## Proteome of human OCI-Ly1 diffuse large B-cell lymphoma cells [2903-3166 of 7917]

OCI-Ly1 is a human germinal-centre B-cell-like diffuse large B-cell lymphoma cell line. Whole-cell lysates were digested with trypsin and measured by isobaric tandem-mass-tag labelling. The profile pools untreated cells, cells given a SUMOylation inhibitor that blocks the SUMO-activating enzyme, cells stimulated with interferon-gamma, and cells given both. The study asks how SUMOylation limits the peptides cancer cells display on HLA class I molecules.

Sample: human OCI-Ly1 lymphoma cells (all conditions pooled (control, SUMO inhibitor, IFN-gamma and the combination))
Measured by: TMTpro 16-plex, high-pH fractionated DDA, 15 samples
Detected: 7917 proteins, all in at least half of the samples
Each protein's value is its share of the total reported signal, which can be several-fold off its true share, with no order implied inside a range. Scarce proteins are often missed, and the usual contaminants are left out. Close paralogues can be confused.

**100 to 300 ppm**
DDHD1 (Phospholipase DDHD1)
DRAP1 (Dr1-associated corepressor)
EGLN1 (Egl nine homolog 1)
KHDC4 (KH homology domain-containing protein 4)
MRPL2 (Large ribosomal subunit protein uL2m)
NGLY1 (Peptide-N(4)-(N-acetyl-beta-glucosaminyl)asparagine amidase)
RCL1 (RNA 3'-terminal phosphate cyclase-like protein)
RPL35 (Large ribosomal subunit protein uL29)
RPS7 (Small ribosomal subunit protein eS7)
SRSF5 (Serine/arginine-rich splicing factor 5)

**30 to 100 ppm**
AATF (Protein AATF)
ABHD14B (Putative protein-lysine deacylase ABHD14B)
ABRAXAS2 (BRISC complex subunit Abraxas 2)
ACOT1/ACOT2 (Acyl-coenzyme A thioesterase 1)
ADD1 (Alpha-adducin)
ADD3 (Gamma-adducin)
AGPAT3 (1-acyl-sn-glycerol-3-phosphate acyltransferase gamma)
AHCYL1 (S-adenosylhomocysteine hydrolase-like protein 1)
ANAPC7 (Anaphase-promoting complex subunit 7)
ANKS1A (Ankyrin repeat and SAM domain-containing protein 1A)
AP5Z1 (AP-5 complex subunit zeta-1)
APMAP (Adipocyte plasma membrane-associated protein)
ARHGAP11A (Rho GTPase-activating protein 11A)
ARHGAP17 (Rho GTPase-activating protein 17)
ARHGDIB (Rho GDP-dissociation inhibitor 2)
ARPC5L (Actin-related protein 2/3 complex subunit 5-like protein)
ASPM (Abnormal spindle-like microcephaly-associated protein)
ATG2A (Autophagy-related protein 2 homolog A)
ATP11B (Phospholipid-transporting ATPase IF)
ATP6V0D1 (V-type proton ATPase subunit d 1)
ATRIP (ATR-interacting protein)
ATXN2 (Ataxin-2)
BNIP1 (Vesicle transport protein SEC20)
BRAP (BRCA1-associated protein)
BRD7 (Bromodomain-containing protein 7)
BRK1 (Protein BRICK1)
BRMS1L (Breast cancer metastasis-suppressor 1-like protein)
BUD13 (BUD13 homolog)
C1orf52 (UPF0690 protein C1orf52)
CAPN7 (Calpain-7)
CAPNS1 (Calpain small subunit 1)
CASK (Peripheral plasma membrane protein CASK)
CASP8AP2 (CASP8-associated protein 2)
CCDC186 (Coiled-coil domain-containing protein 186)
CCDC25 (Coiled-coil domain-containing protein 25)
CCNA2 (Cyclin-A2)
CCNH (Cyclin-H)
CCZ1B/CCZ1 (Vacuolar fusion protein CCZ1 homolog B)
CD38 (ADP-ribosyl cyclase/cyclic ADP-ribose hydrolase 1)
CDK9 (Cyclin-dependent kinase 9)
CEP128 (Centrosomal protein of 128 kDa)
CHD1L (Chromodomain-helicase-DNA-binding protein 1-like)
CHEK2 (Serine/threonine-protein kinase Chk2)
CMIP (C-Maf-inducing protein)
CMSS1 (Protein CMSS1)
CNOT11 (CCR4-NOT transcription complex subunit 11)
COPE (Coatomer subunit epsilon)
COX6B1 (Cytochrome c oxidase subunit 6B1)
CRYZ (Quinone oxidoreductase)
CSTF1 (Cleavage stimulation factor subunit 1)
CSTF2 (Cleavage stimulation factor subunit 2)
CWC25 (Pre-mRNA-splicing factor CWC25 homolog)
CYB5R1 (NADH-cytochrome b5 reductase 1)
DBR1 (Lariat debranching enzyme)
DCAF7 (DDB1- and CUL4-associated factor 7)
DDX52 (Probable ATP-dependent RNA helicase DDX52)
DHCR24 (Delta(24)-sterol reductase)
DHODH (Dihydroorotate dehydrogenase (quinone), mitochondrial)
DNAAF10 (Dynein axonemal assembly factor 10)
DOHH (Deoxyhypusine hydroxylase)
DPP9 (Dipeptidyl peptidase 9)
DSN1 (Kinetochore-associated protein DSN1 homolog)
DUS1L (tRNA-dihydrouridine(16/17) synthase [NAD(P)(+)]-like)
EEF1B2 (Elongation factor 1-beta)
ELF2 (ETS-related transcription factor Elf-2)
ENY2 (Transcription and mRNA export factor ENY2)
EPN1 (Epsin-1)
ERCC3 (General transcription and DNA repair factor IIH helicase/translocase subunit XPB)
ERGIC1 (Endoplasmic reticulum-Golgi intermediate compartment protein 1)
ESPL1 (Separin)
ESYT2 (Extended synaptotagmin-2)
FAH (Fumarylacetoacetase)
FAM120B (Constitutive coactivator of peroxisome proliferator-activated receptor gamma)
FAM76B (Protein FAM76B)
FASTKD2 (FAST kinase domain-containing protein 2, mitochondrial)
FBXL18 (F-box/LRR-repeat protein 18)
FKBP8 (Peptidyl-prolyl cis-trans isomerase FKBP8)
FOXK1 (Forkhead box protein K1)
GAR1 (H/ACA ribonucleoprotein complex subunit 1)
GBA1 (Lysosomal acid glucosylceramidase)
GINS4 (DNA replication complex GINS protein SLD5)
GNB2 (Guanine nucleotide-binding protein G(I)/G(S)/G(T) subunit beta-2)
GOLM2 (Protein GOLM2)
GOLPH3 (Golgi phosphoprotein 3)
GPATCH1 (G patch domain-containing protein 1)
GRPEL1 (GrpE protein homolog 1, mitochondrial)
GSTZ1 (Maleylacetoacetate isomerase)
GTF3A (Transcription factor IIIA)
GTSE1 (G2 and S phase-expressed protein 1)
H1-1 (Histone H1.1)
HAUS7 (HAUS augmin-like complex subunit 7)
HCCS (Holocytochrome c-type synthase)
HGH1 (Protein HGH1 homolog)
HINT1 (Adenosine 5'-monophosphoramidase HINT1)
HIRA (Protein HIRA)
HMBS (Porphobilinogen deaminase)
HMGN2 (Non-histone chromosomal protein HMG-17)
HPF1 (Histone PARylation factor 1)
HSP90AB2P (Putative heat shock protein HSP 90-beta 2)
ICAM3 (Intercellular adhesion molecule 3)
IFI30 (Gamma-interferon-inducible lysosomal thiol reductase)
INO80 (Chromatin-remodeling ATPase INO80)
IRF9 (Interferon regulatory factor 9)
IVD (Isovaleryl-CoA dehydrogenase, mitochondrial)
KLC2 (Kinesin light chain 2)
LEMD3 (Inner nuclear membrane protein Man1)
LIMS1 (LIM and senescent cell antigen-like-containing domain protein 1)
LIN54 (Protein lin-54 homolog)
LPCAT1 (Lysophosphatidylcholine acyltransferase 1)
LPP (Lipoma-preferred partner)
LYPLA2 (Acyl-protein thioesterase 2)
MAN2B1 (Lysosomal alpha-mannosidase)
MBD3 (Methyl-CpG-binding domain protein 3)
MED15 (Mediator of RNA polymerase II transcription subunit 15)
MED25 (Mediator of RNA polymerase II transcription subunit 25)
MED29 (Mediator of RNA polymerase II transcription subunit 29)
MEF2D (Myocyte-specific enhancer factor 2D)
MFAP1 (Microfibrillar-associated protein 1)
MMTAG2 (Multiple myeloma tumor-associated protein 2)
MNAT1 (CDK-activating kinase assembly factor MAT1)
MOB1A (MOB kinase activator 1A)
MRGBP (MRG/MORF4L-binding protein)
MRPL38 (Large ribosomal subunit protein mL38)
MRPS2 (Small ribosomal subunit protein uS2m)
MZB1 (Marginal zone B- and B1-cell-specific protein)
NAGK (N-acetyl-D-glucosamine kinase)
NAPEPLD (N-acyl-phosphatidylethanolamine-hydrolyzing phospholipase D)
NARS2 (Asparaginyl-tRNA synthetase)
NCBP3 (Nuclear cap-binding protein subunit 3)
NDUFA7 (NADH dehydrogenase [ubiquinone] 1 alpha subcomplex subunit 7)
NDUFAB1 (Acyl carrier protein, mitochondrial)
NDUFS4 (NADH dehydrogenase [ubiquinone] iron-sulfur protein 4, mitochondrial)
NELFA (Negative elongation factor A)
NELFB (Negative elongation factor B)
NF2 (Merlin)
NFU1 (NFU1 iron-sulfur cluster scaffold homolog, mitochondrial)
NIPSNAP1 (Protein NipSnap homolog 1)
NIPSNAP2 (Protein NipSnap homolog 2)
NOB1 (RNA-binding protein NOB1)
NOC4L (Nucleolar complex protein 4 homolog)
NOL7 (U3 small nucleolar RNA-associated protein NOL7)
NSA2 (Ribosome biogenesis protein NSA2 homolog)
NSMCE2 (E3 SUMO-protein ligase NSE2)
NSMCE4A (Non-structural maintenance of chromosomes element 4 homolog A)
NUFIP1 (FMR1-interacting protein NUFIP1)
NUP42 (Nucleoporin NUP42)
NUP58 (Nucleoporin p58/p45)
ORC5 (Origin recognition complex subunit 5)
OTUD4 (OTU domain-containing protein 4)
OXA1L (Mitochondrial inner membrane protein OXA1L)
PARG (Poly(ADP-ribose) glycohydrolase)
PAX5 (Paired box protein Pax-5)
PCBP1 (Poly(rC)-binding protein 1)
PDXK (Pyridoxal kinase)
PFDN1 (Prefoldin subunit 1)
PGM3 (Phosphoacetylglucosamine mutase)
PHF20L1 (PHD finger protein 20-like protein 1)
PHKB (Phosphorylase b kinase regulatory subunit beta)
PI4KB (Phosphatidylinositol 4-kinase beta)
PIK3CA (Phosphatidylinositol 4,5-bisphosphate 3-kinase catalytic subunit alpha isoform)
PIK3R2 (Phosphatidylinositol 3-kinase regulatory subunit beta)
PLK1 (Serine/threonine-protein kinase PLK1)
PLPBP (Pyridoxal phosphate homeostasis protein)
PLS1 (Plastin-1)
POLR2G (DNA-directed RNA polymerase II subunit RPB7)
POLR3C (DNA-directed RNA polymerase III subunit RPC3)
POLR3D (DNA-directed RNA polymerase III subunit RPC4)
PPP1R12C (Protein phosphatase 1 regulatory subunit 12C)
PPP1R18 (Phostensin)
PPP1R9B (Neurabin-2)
PPP2R5C (Serine/threonine-protein phosphatase 2A 56 kDa regulatory subunit gamma isoform)
PPP4R3B (Serine/threonine-protein phosphatase 4 regulatory subunit 3B)
PPP6C (Serine/threonine-protein phosphatase 6 catalytic subunit)
PREPL (Prolyl endopeptidase-like)
PSPH (Phosphoserine phosphatase)
PWWP2A (PWWP domain-containing protein 2A)
PYCR2 (Pyrroline-5-carboxylate reductase 2)
QSER1 (Glutamine and serine-rich protein 1)
RALGAPB (Ral GTPase-activating protein subunit beta)
RALGPS2 (Ras-specific guanine nucleotide-releasing factor RalGPS2)
RBBP8 (DNA endonuclease RBBP8)
RDH11 (Retinol dehydrogenase 11)
RGPD2/RGPD1 (RANBP2-like and GRIP domain-containing protein 2)
RIOK1 (Serine/threonine-protein kinase RIO1)
RPL14 (Large ribosomal subunit protein eL14)
RPL34 (Large ribosomal subunit protein eL34)
RPL7L1 (Ribosomal protein uL30-like)
RPS6KB1 (Ribosomal protein S6 kinase beta-1)
RRP8 (Ribosomal RNA-processing protein 8)
RRP9 (U3 small nucleolar RNA-interacting protein 2)
RTN4 (Reticulon-4)
SAP18 (Histone deacetylase complex subunit SAP18)
SCAMP3 (Secretory carrier-associated membrane protein 3)
SCARB2 (Lysosome membrane protein 2)
SEC14L1 (SEC14-like protein 1)
SEC24D (Protein transport protein Sec24D)
SEC61A1/SEC61A2 (Protein transport protein Sec61 subunit alpha isoform 1)
SENP7 (Sentrin-specific protease 7)
SHOC2 (Leucine-rich repeat protein SHOC-2)
SKIC8 (Superkiller complex protein 8)
SLC1A4 (Neutral amino acid transporter A)
SLC25A19 (Mitochondrial thiamine pyrophosphate carrier)
SLC25A20 (Mitochondrial carnitine/acylcarnitine carrier protein)
SLC38A1 (Sodium-coupled neutral amino acid symporter 1)
SLIRP (SRA stem-loop-interacting RNA-binding protein, mitochondrial)
SMARCAL1 (SWI/SNF-related matrix-associated actin-dependent regulator of chromatin subfamily A-like protein 1)
SMG8 (Nonsense-mediated mRNA decay factor SMG8)
SOAT1 (Sterol O-acyltransferase 1)
SPATS2 (Spermatogenesis-associated serine-rich protein 2)
SPDL1 (Protein Spindly)
SPOUT1 (28S rRNA (uridine-N(3))-methyltransferase)
SRP14 (Signal recognition particle 14 kDa protein)
SS18 (Protein SSXT)
SSH2 (Protein phosphatase Slingshot homolog 2)
SUCLG1 (Succinate--CoA ligase [ADP/GDP-forming] subunit alpha, mitochondrial)
SYNE3 (Nesprin-3)
TANGO6 (Transport and Golgi organization protein 6 homolog)
TBC1D10B (TBC1 domain family member 10B)
TECR (Very-long-chain enoyl-CoA reductase)
TFB2M (Dimethyladenosine transferase 2, mitochondrial)
TGFBRAP1 (Transforming growth factor-beta receptor-associated protein 1)
THAP12 (52 kDa repressor of the inhibitor of the protein kinase)
THOC7 (THO complex subunit 7)
TMEM59 (Transmembrane protein 59)
TOM1 (Target of Myb1 membrane trafficking protein)
TOMM22 (Mitochondrial import receptor subunit TOM22 homolog)
TRAPPC4 (Trafficking protein particle complex subunit 4)
TRIM27 (Zinc finger protein RFP)
TRIM4 (E3 ubiquitin-protein ligase TRIM4)
TRIM5 (Tripartite motif-containing protein 5)
TRMT1 (tRNA (guanine(26)-N(2))-dimethyltransferase)
TRUB1 (Pseudouridylate synthase TRUB1)
TUBGCP5 (Gamma-tubulin complex component 5)
TXNL4A (Thioredoxin-like protein 4A)
UBAC2 (Ubiquitin-associated domain-containing protein 2)
UBAP1 (Ubiquitin-associated protein 1)
UBE2C (Ubiquitin-conjugating enzyme E2 C)
UBE2V2 (Ubiquitin-conjugating enzyme E2 variant 2)
UBXN4 (UBX domain-containing protein 4)
UFSP2 (Ufm1-specific protease 2)
UPF3A (Regulator of nonsense transcripts 3A)
URGCP (Up-regulator of cell proliferation)
VPS16 (Vacuolar protein sorting-associated protein 16 homolog)
VPS33B (Vacuolar protein sorting-associated protein 33B)
XRCC4 (DNA repair protein XRCC4)
YARS2 (Tyrosine--tRNA ligase, mitochondrial)
YEATS4 (YEATS domain-containing protein 4)
YTHDC1 (YTH domain-containing family protein)
YY1 (Transcriptional repressor protein YY1)
ZBED1 (E3 SUMO-protein ligase ZBED1)
ZBTB11 (Zinc finger and BTB domain-containing protein 11)
ZNF148 (Zinc finger protein 148)
ZNF281 (Zinc finger protein 281)
ZNF512 (Zinc finger protein 512)